orf19.7214 – 17-beta-hydroxysteroid dehydrogenase-like protein in Candida albicans

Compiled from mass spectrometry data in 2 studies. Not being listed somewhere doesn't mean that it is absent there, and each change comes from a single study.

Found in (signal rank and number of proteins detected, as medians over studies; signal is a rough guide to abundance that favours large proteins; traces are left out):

• cultured cells [#500 of 3300 (1 study)]
• bone marrow-derived macrophages (Mus musculus with Candida albicans) [#3200 of 9300 (1 study)]

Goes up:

• Lee medium vs YNB minimal medium — Candida albicans SC5314 cells — 3.2-fold (n=4)